# ZSCAN25 – Zinc finger and SCAN domain-containing protein 25, Homo sapiens

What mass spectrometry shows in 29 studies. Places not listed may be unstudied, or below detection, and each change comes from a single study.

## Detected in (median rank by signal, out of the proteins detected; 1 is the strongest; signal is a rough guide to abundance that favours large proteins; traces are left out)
- Flp-In T-REx 293 cells; no. 4600 of 8300 (1 study)
- MCF7 cells; no. 5400 of 8900 (1 study)
- HEK293 cells; no. 5600 of 8700 (1 study)
- MDA-MB-468 cells; no. 6300 of 11000 (1 study)
- D283 Med cells; no. 6600 of 9600 (1 study)
- 1321N1 cells; no. 7100 of 11000 (1 study)
- HCT116 cells; no. 7300 of 11000 (1 study)
- iPSC-derived cardiomyocytes; no. 7300 of 11000 (1 study)

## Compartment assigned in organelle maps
- high-density nucleosol, including ribosome; HCC827 cells, MCF7 cells, U251 cells
- nucleus; NCI-H1568 cells, NCI-H727 cells

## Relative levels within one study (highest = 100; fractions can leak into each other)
- CAL-51 cells 100, MCF7 cells 82, SUM149PT cells 81, BT-20 cells 73, down to T47D cells 53
- MOLT-14 cells 100, P12-ICHIKAWA cells 93, PEER cells 88, ALL-SIL cells 86, down to CCRF-SB cells 39

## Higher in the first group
- E326K GCase overexpression vs empty vector — human Flp-In T-REx HEK293 cells inducibly expressing V5-FLAG-tagged GCase or empty vector — 1.4-fold (n=2)
- hypoxia (1% O2, 1 week) vs normoxia (21% O2) — human HEK293 wild-type cells — 1.8-fold (n=3)
- MG132 vs DMSO in complete medium — human HEK293T cells — 1.8-fold (n=4)
- MG132 vs DMSO in cysteine-free medium — human HEK293T cells — 2-fold (n=4)
- day 4 vs day 0 of neuronal differentiation — H9 human embryonic stem cells differentiating into induced neurons by NGN2 induction — 1.6-fold (n=2)
- day 6 vs day 0 of neuronal differentiation — H9 human embryonic stem cells differentiating into induced neurons by NGN2 induction — 1.6-fold (n=2)
- day 4 of differentiation vs day 0 iPSCs — human Ff-I01 iPSCs differentiated into hepatocyte-like cells in 2D culture — 2-fold (n=2)
- day 7 of differentiation vs day 0 iPSCs — human Ff-I01 iPSCs differentiated into hepatocyte-like cells in 2D culture — 1.6-fold (n=3)
- day 9 of differentiation vs day 0 iPSCs — human Ff-I01 iPSCs differentiated into hepatocyte-like cells in 2D culture — 1.9-fold (n=3)
- day 11 of differentiation vs day 0 iPSCs — human Ff-I01 iPSCs differentiated into hepatocyte-like cells in 2D culture — 1.8-fold (n=3)
- day 13 of differentiation vs day 0 iPSCs — human Ff-I01 iPSCs differentiated into hepatocyte-like cells in 2D culture — 1.8-fold (n=3)
- activation for 6 h vs unstimulated — human Jurkat T cells — 1.7-fold (n=3)
- chronic BRAF-inhibitor resistant vs parental, both DMSO-treated — human K029A melanoma cells — 1.5-fold (n=3)
- pitavastatin plus GGPP vs pitavastatin alone, in BRAF-inhibitor resistant cells — human K029A melanoma cells — 1.4-fold (n=3)

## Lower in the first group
- acetaminophen vs DMSO vehicle — human HepG2 hepatoma cells — 2.1-fold (n=3)
- induced hepatocytes vs iPSCs, both control — induced hepatocytes differentiated from human iPSCs in culture vs human induced pluripotent stem cells — quantified only in iPSC control (n=5)
- Ngn2-induced neurons (18 days) vs hiPSCs — human hiPSC-derived Ngn2-induced neurons vs human hiPSCs — 6-fold (n=2)
- day 7 of neuronal induction vs undifferentiated iPSCs — human iPSC-derived cells carrying doxycycline-inducible NGN2, cultured feeder-free — 1.7-fold (n=3)
- pitavastatin (24 h) vs DMSO, in BRAF-inhibitor resistant cells — human K029A melanoma cells — 1.4-fold (n=3)
- imatinib-resistant ImR vs parental K562, both drug-free — human K562 chronic myeloid leukemia cells and their imatinib-resistant derivative ImR — 1.8-fold (n=4)

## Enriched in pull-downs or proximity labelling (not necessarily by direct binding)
- MAFG miniTurbo pull-down (DMSO) vs NLS-miniTurbo control — streptavidin pull-downs of biotinylated proteins from human HEK293T cells expressing miniTurbo fusions — quantified only in MAFG DMSO (n=2)
- ZNF746 miniTurbo pull-down (DMSO) vs NLS-miniTurbo control — streptavidin pull-downs of biotinylated proteins from human HEK293T cells expressing miniTurbo fusions — quantified only in ZNF746 DMSO (n=3)
- MBD3-3xFLAG pull-down vs untagged control pull-down — anti-FLAG pull-downs from nuclear extract of human induced pluripotent stem cells — quantified only in MBD3-FLAG (n=3)
- EZH2 ProtA-TurboID vs IgG control, after DMSO — human NCI-H69 small cell lung cancer cells — 2.5-fold (n=3)
- anti-SUMO2/3 IP vs control IgG IP, in SENP3 knockout cells — immunoprecipitates from human U2OS cells — quantified only in KO SUMO2/3 IP (n=3)

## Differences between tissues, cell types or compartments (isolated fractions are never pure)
- nucleus vs cytosol, resting cells — Homo sapiens CD4+ T cells — 4.3-fold higher (n=3)

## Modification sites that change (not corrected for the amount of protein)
- K457 acetylation (Q6NSZ9): HDAC3 knockout with catalytically inactive HDAC3 vs wild type — human HAP1 cells — 1.7-fold higher (n=3)
- S300 phosphorylation (Q6NSZ9): 10% serum (10 min) vs untreated — human HaCaT cells — 8-fold higher (n=4)
- S300 phosphorylation (Q6NSZ9): 10% serum (10 min) vs untreated — human HepG2 cells — 1.8-fold higher (n=4)
- S300 phosphorylation (Q6NSZ9): 10% serum (10 min) vs untreated — human ML-1 cells — 12-fold higher (n=4)